# Proteome of single rectus femoris muscle fibres from human hip-replacement patients (rows 1–192 of 1541)

Individual muscle fibres were teased by hand from rectus femoris biopsies taken during hip replacement surgery for osteoarthritis. These patients served as non-critically ill controls in a study of ICU-acquired weakness. A segment of each fibre was used for measurements of myosin ATP turnover, and the remaining segment was lysed for RNA and protein analysis.

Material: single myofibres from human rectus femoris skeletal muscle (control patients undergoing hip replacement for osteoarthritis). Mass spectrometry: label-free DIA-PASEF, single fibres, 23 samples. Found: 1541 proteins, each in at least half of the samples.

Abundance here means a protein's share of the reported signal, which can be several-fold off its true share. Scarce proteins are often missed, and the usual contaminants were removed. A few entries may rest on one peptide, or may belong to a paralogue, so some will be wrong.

- ACTA1 (Actin, alpha skeletal muscle) [P68133]: 6%
- MYL1 (Myosin light chain 1/3, skeletal muscle isoform) [P05976]: 6%
- CKM (Creatine kinase M-type) [P06732]: 4.7%
- TPM1 (Tropomyosin alpha-1 chain) [P09493]: 3.9%
- MYH7 (Myosin-7) [P12883]: 3.5%
- TNNT3 (Troponin T, fast skeletal muscle) [P45378]: 3%
- CASQ1 (Calsequestrin-1) [P31415]: 2.8%
- TPM3 (Tropomyosin alpha-3 chain) [P06753]: 2.6%
- MB (Myoglobin) [P02144]: 2.6%
- TPM2 (Tropomyosin beta chain) [P07951]: 2.5%
- ALDOA (Fructose-bisphosphate aldolase A) [P04075]: 2.5%
- MYL11 (Myosin regulatory light chain 11) [Q96A32]: 2.4%
- GAPDH (Glyceraldehyde-3-phosphate dehydrogenase) [P04406]: 2%
- ENO3 (Beta-enolase) [P13929]: 1.9%
- ACTN2 (Alpha-actinin-2) [P35609]: 1.9%
- MYH2 (Myosin-2) [Q9UKX2]: 1.8%
- TNNI2 (Troponin I, fast skeletal muscle) [P48788]: 1.7%
- CA3 (Carbonic anhydrase 3) [P07451]: 1.4%
- FHL1 (Four and a half LIM domains protein 1) [Q13642]: 1.3%
- MYL3 (Myosin light chain 3) [P08590]: 1.3%
- ATP5F1B (ATP synthase F(1) complex subunit beta, mitochondrial) [P06576]: 0.93%
- TNNT1 (Troponin T, slow skeletal muscle) [P13805]: 0.84%
- TNNC2 (Troponin C, skeletal muscle) [P02585]: 0.82%
- PDLIM5 (PDZ and LIM domain protein 5) [Q96HC4]: 0.72%
- TNNI1 (Troponin I, slow skeletal muscle) [P19237]: 0.68%
- SLC25A4 (ADP/ATP translocase 1) [P12235]: 0.64%
- TNNC1 (Troponin C, slow skeletal and cardiac muscles) [P63316]: 0.64%
- MYOZ1 (Myozenin-1) [Q9NP98]: 0.63%
- AK1 (Adenylate kinase isoenzyme 1) [P00568]: 0.63%
- PKM (Pyruvate kinase PKM) [P14618]: 0.63%
- MYL2 (Myosin regulatory light chain 2, ventricular/cardiac muscle isoform) [P10916]: 0.58%
- MYBPC1 (Myosin-binding protein C, slow-type) [Q00872]: 0.57%
- TPI1 (Triosephosphate isomerase) [P60174]: 0.57%
- CKMT2 (Creatine kinase S-type, mitochondrial) [P17540]: 0.56%
- MDH2 (Malate dehydrogenase, mitochondrial) [P40926]: 0.56%
- ATP5F1A (ATP synthase F(1) complex subunit alpha, mitochondrial) [P25705]: 0.53%
- PLEC (Plectin) [Q15149]: 0.52%
- LDB3 (LIM domain-binding protein 3) [O75112]: 0.48%
- PYGM (Glycogen phosphorylase, muscle form) [P11217]: 0.46%
- MDH1 (Malate dehydrogenase, cytoplasmic) [P40925]: 0.41%
- PGK1 (Phosphoglycerate kinase 1) [P00558]: 0.41%
- CRYAB (Alpha-crystallin B chain) [P02511]: 0.4%
- LDHA (L-lactate dehydrogenase A chain) [P00338]: 0.37%
- HSPA8 (Heat shock cognate 71 kDa protein) [P11142]: 0.34%
- PGAM2 (Phosphoglycerate mutase 2) [P15259]: 0.34%
- TXN (Thioredoxin) [P10599]: 0.33%
- KLHL41 (Kelch-like protein 41) [O60662]: 0.31%
- IDH2 (Isocitrate dehydrogenase [NADP], mitochondrial) [P48735]: 0.29%
- RPS27A (Ubiquitin-ribosomal protein eS31 fusion protein) [P62979]: 0.27%
- ACTN1 (Alpha-actinin-1) [P12814]: 0.27%
- PRDX2 (Peroxiredoxin-2) [P32119]: 0.26%
- HSPB1 (Heat shock protein beta-1) [P04792]: 0.25%
- PRDX3 (Thioredoxin-dependent peroxide reductase, mitochondrial) [P30048]: 0.24%
- ATP2A1 (Sarcoplasmic/endoplasmic reticulum calcium ATPase 1) [O14983]: 0.24%
- S100A8 (Protein S100-A8) [P05109]: 0.23%
- PDLIM3 (PDZ and LIM domain protein 3) [Q53GG5]: 0.23%
- ENO1 (Alpha-enolase) [P06733]: 0.22%
- UQCRH (Cytochrome b-c1 complex subunit 6, mitochondrial) [P07919]: 0.22%
- CA2 (Carbonic anhydrase 2) [P00918]: 0.22%
- ANXA2 (Annexin A2) [P07355]: 0.21%
- FABP3 (Fatty acid-binding protein, heart) [P05413]: 0.21%
- IGKC (Immunoglobulin kappa constant) [P01834]: 0.2%
- PRDX1 (Peroxiredoxin-1) [Q06830]: 0.2%
- FLNC (Filamin-C) [Q14315]: 0.2%
- DES (Desmin) [P17661]: 0.2%
- JUP (Junction plakoglobin) [P14923]: 0.19%
- LYZ (Lysozyme C) [P61626]: 0.19%
- TRAPPC10 (Trafficking protein particle complex subunit 10) [P48553]: 0.18%, seen in 19 of 23
- EEF1A2 (Elongation factor 1-alpha 2) [Q05639]: 0.18%
- TUBB4B (Tubulin beta-4B chain) [P68371]: 0.18%
- CFL2 (Cofilin-2) [Q9Y281]: 0.17%
- H2BC12 (Histone H2B type 1-K) [O60814]: 0.17%
- HSPB6 (Heat shock protein beta-6) [O14558]: 0.16%
- ACO2 (Aconitate hydratase, mitochondrial) [Q99798]: 0.16%
- MYOT (Myotilin) [Q9UBF9]: 0.16%
- CASQ2 (Calsequestrin-2) [O14958]: 0.15%
- GPD1 (Glycerol-3-phosphate dehydrogenase [NAD(+)], cytoplasmic) [P21695]: 0.15%
- GPI (Glucose-6-phosphate isomerase) [P06744]: 0.15%
- SERPINA1 (Alpha-1-antitrypsin) [P01009]: 0.15%
- MYOM2 (Myomesin-2) [P54296]: 0.14%
- FKBP3 (Peptidyl-prolyl cis-trans isomerase FKBP3) [Q00688]: 0.14%
- SOD1 (Superoxide dismutase [Cu-Zn]) [P00441]: 0.14%
- MYOM1 (Myomesin-1) [P52179]: 0.14%
- TRIM72 (Tripartite motif-containing protein 72) [Q6ZMU5]: 0.14%
- POTEF (POTE ankyrin domain family member F) [A5A3E0]: 0.13%, seen in 22 of 23
- IGHG1 (Immunoglobulin heavy constant gamma 1) [P01857]: 0.13%
- HSPA1A (Heat shock 70 kDa protein 1A) [P0DMV8]: 0.13%
- ACAT1 (Acetyl-CoA acetyltransferase, mitochondrial) [P24752]: 0.13%
- YWHAE (14-3-3 protein epsilon) [P62258]: 0.12%
- UQCRC2 (Cytochrome b-c1 complex subunit 2, mitochondrial) [P22695]: 0.12%
- PFKM (ATP-dependent 6-phosphofructokinase, muscle type) [P08237]: 0.12%
- ANXA6 (Annexin A6) [P08133]: 0.12%
- UQCRC1 (Cytochrome b-c1 complex subunit 1, mitochondrial) [P31930]: 0.11%
- SRL (Sarcalumenin) [Q86TD4]: 0.11%
- YWHAG (14-3-3 protein gamma) [P61981]: 0.11%
- BIN1 (Myc box-dependent-interacting protein 1) [O00499]: 0.11%
- CAPZA2 (F-actin-capping protein subunit alpha-2) [P47755]: 0.11%
- ACTB (Actin, cytoplasmic 1) [P60709]: 0.11%
- NDUFS1 (NADH-ubiquinone oxidoreductase 75 kDa subunit, mitochondrial) [P28331]: 0.1%
- UQCRFS1 (Cytochrome b-c1 complex subunit Rieske, mitochondrial) [P47985]: 0.1%
- PARK7 (Parkinson disease protein 7) [Q99497]: 0.1%
- CS (Citrate synthase, mitochondrial) [O75390]: 0.1%
- HSPB7 (Heat shock protein beta-7) [Q9UBY9]: 0.1%
- CSRP3 (Cysteine and glycine-rich protein 3) [P50461]: 0.095%
- GOT2 (Aspartate aminotransferase, mitochondrial) [P00505]: 0.093%
- TTN (Titin) [Q8WZ42]: 0.091%
- IGHA1 (Immunoglobulin heavy constant alpha 1) [P01876]: 0.09%
- UGP2 (UTP--glucose-1-phosphate uridylyltransferase) [Q16851]: 0.09%
- PGM1 (Phosphoglucomutase-1) [P36871]: 0.09%
- ORM1 (Alpha-1-acid glycoprotein 1) [P02763]: 0.089%
- GOT1 (Aspartate aminotransferase, cytoplasmic) [P17174]: 0.089%
- PFKL (ATP-dependent 6-phosphofructokinase, liver type) [P17858]: 0.088%, seen in 20 of 23
- PDHB (Pyruvate dehydrogenase E1 component subunit beta, mitochondrial) [P11177]: 0.088%
- ATP5F1C (ATP synthase F(1) complex subunit gamma, mitochondrial) [P36542]: 0.087%
- PRDX6 (Peroxiredoxin-6) [P30041]: 0.087%
- GYS1 (Glycogen [starch] synthase, muscle) [P13807]: 0.086%
- AZGP1 (Zinc-alpha-2-glycoprotein) [P25311]: 0.085%
- CTNNB1 (Catenin beta-1) [P35222]: 0.084%
- HRC (Sarcoplasmic reticulum histidine-rich calcium-binding protein) [P23327]: 0.082%
- VDAC1 (Non-selective voltage-gated ion channel VDAC1) [P21796]: 0.081%
- H2AC20 (Histone H2A type 2-C) [Q16777]: 0.079%
- HADHB (Trifunctional enzyme subunit beta, mitochondrial) [P55084]: 0.079%
- TF (Serotransferrin) [P02787]: 0.078%
- DLD (Dihydrolipoyl dehydrogenase, mitochondrial) [P09622]: 0.077%
- ACTN3 (Alpha-actinin-3) [Q08043]: 0.075%, seen in 22 of 23
- MYBPC2 (Myosin-binding protein C, fast-type) [Q14324]: 0.074%
- IGHG2 (Immunoglobulin heavy constant gamma 2) [P01859]: 0.074%
- ACADVL (Very long-chain specific acyl-CoA dehydrogenase, mitochondrial) [P49748]: 0.072%
- NEB (Nebulin) [P20929]: 0.072%
- SLC25A3 (Solute carrier family 25 member 3) [Q00325]: 0.071%
- BLMH (Bleomycin hydrolase) [Q13867]: 0.071%
- TUFM (Elongation factor Tu, mitochondrial) [P49411]: 0.071%
- MLH3 (DNA mismatch repair protein Mlh3) [Q9UHC1]: 0.07%
- HADHA (Trifunctional enzyme subunit alpha, mitochondrial) [P40939]: 0.07%
- VDAC2 (Non-selective voltage-gated ion channel VDAC2) [P45880]: 0.069%
- H4C1 (Histone H4) [P62805]: 0.069%
- MT-CO2 (Cytochrome c oxidase subunit 2) [P00403]: 0.069%
- TMOD4 (Tropomodulin-4) [Q9NZQ9]: 0.069%
- GLO1 (Lactoylglutathione lyase) [Q04760]: 0.068%
- HSPA2 (Heat shock-related 70 kDa protein 2) [P54652]: 0.068%
- HSPB2 (Heat shock protein beta-2) [Q16082]: 0.067%
- ATP5PO (ATP synthase peripheral stalk subunit OSCP, mitochondrial) [P48047]: 0.066%
- H2BC20P (Putative histone H2B type 2-C) [Q6DN03]: 0.065%
- FABP5 (Fatty acid-binding protein 5) [Q01469]: 0.065%
- ATP5PB (ATP synthase peripheral stalk subunit b, mitochondrial) [P24539]: 0.062%
- ATP5PD (ATP synthase peripheral stalk subunit d, mitochondrial) [O75947]: 0.062%
- GYG1 (Glycogenin-1) [P46976]: 0.062%
- IMMT (MICOS complex subunit MIC60) [Q16891]: 0.062%
- PSMA5 (Proteasome subunit alpha type-5) [P28066]: 0.062%
- PEBP1 (Phosphatidylethanolamine-binding protein 1) [P30086]: 0.061%
- TCAP (Telethonin) [O15273]: 0.061%
- CAT (Catalase) [P04040]: 0.059%
- ECH1 (Delta(3,5)-Delta(2,4)-dienoyl-CoA isomerase, mitochondrial) [Q13011]: 0.059%
- DLST (Dihydrolipoyllysine-residue succinyltransferase component of 2-oxoglutarate dehydrogenase complex, mitochondrial) [P36957]: 0.059%
- SYNPO2 (Synaptopodin-2) [Q9UMS6]: 0.059%
- TUBA4A (Tubulin alpha-4A chain) [P68366]: 0.059%
- ATP2A2 (Sarcoplasmic/endoplasmic reticulum calcium ATPase 2) [P16615]: 0.057%
- PDLIM7 (PDZ and LIM domain protein 7) [Q9NR12]: 0.057%
- SMYD1 (Histone-lysine N-methyltransferase SMYD1) [Q8NB12]: 0.056%
- JSRP1 (Junctional sarcoplasmic reticulum protein 1) [Q96MG2]: 0.054%
- AKR1B1 (Aldo-keto reductase family 1 member B1) [P15121]: 0.053%
- CAMK2B (Calcium/calmodulin-dependent protein kinase type II subunit beta) [Q13554]: 0.053%
- SYNM (Synemin) [O15061]: 0.052%
- C1QBP (Complement component 1 Q subcomponent-binding protein, mitochondrial) [Q07021]: 0.05%
- PDHA1 (Pyruvate dehydrogenase E1 component subunit alpha, somatic form, mitochondrial) [P08559]: 0.05%
- DECR1 (2,4-dienoyl-CoA reductase [(3E)-enoyl-CoA-producing], mitochondrial) [Q16698]: 0.049%
- SH3BGR (SH3 domain-binding glutamic acid-rich protein) [P55822]: 0.048%
- EIF5A (Eukaryotic translation initiation factor 5A-1) [P63241]: 0.048%
- APOA1 (Apolipoprotein A-I) [P02647]: 0.048%
- CALM1 (Calmodulin-1) [P0DP23]: 0.048%
- SYPL2 (Synaptophysin-like protein 2) [Q5VXT5]: 0.048%
- P4HB (Protein disulfide-isomerase) [P07237]: 0.047%
- LMNA (Prelamin-A/C) [P02545]: 0.047%
- DARS1 (Aspartate--tRNA ligase, cytoplasmic) [P14868]: 0.046%, seen in 18 of 23
- CAPZB (F-actin-capping protein subunit beta) [P47756]: 0.046%
- HSPA9 (Stress-70 protein, mitochondrial) [P38646]: 0.046%
- CD9 (CD9 antigen) [P21926]: 0.046%
- GNB2 (Guanine nucleotide-binding protein G(I)/G(S)/G(T) subunit beta-2) [P62879]: 0.046%
- HSPA5 (Endoplasmic reticulum chaperone BiP) [P11021]: 0.045%
- NIPSNAP2 (Protein NipSnap homolog 2) [O75323]: 0.045%
- VDAC3 (Non-selective voltage-gated ion channel VDAC3) [Q9Y277]: 0.045%
- HSP90AB1 (Heat shock protein HSP 90-beta) [P08238]: 0.045%
- CMBL (Carboxymethylenebutenolidase homolog) [Q96DG6]: 0.044%
- MYH3 (Myosin-3) [P11055]: 0.044%, seen in 20 of 23
- HP (Haptoglobin) [P00738]: 0.044%
- NME2 (Nucleoside diphosphate kinase B) [P22392]: 0.044%
- COQ8A (Atypical kinase COQ8A, mitochondrial) [Q8NI60]: 0.043%
- H1-2 (Histone H1.2) [P16403]: 0.043%
- S100A1 (Protein S100-A1) [P23297]: 0.041%
- SDHA (Succinate dehydrogenase [ubiquinone] flavoprotein subunit, mitochondrial) [P31040]: 0.041%
- ANKRD2 (Ankyrin repeat domain-containing protein 2) [Q9GZV1]: 0.04%
- SDHB (Succinate dehydrogenase [ubiquinone] iron-sulfur subunit, mitochondrial) [P21912]: 0.039%

Values are percentage shares of total protein intensity, not absolute amounts. The replicates are single fibres drawn from only eight control donors, so they are not independent individuals. Sarcomeric proteins (skeletal actin, myosin light chains, tropomyosins, troponins) and the energy-buffering enzyme creatine kinase M dominate, followed by glycolytic enzymes and myoglobin. Both slow (MYH7, TNNT1, TNNI1) and fast (MYH2, TNNT3, TNNI2) isoforms appear because fibres of different types are pooled here.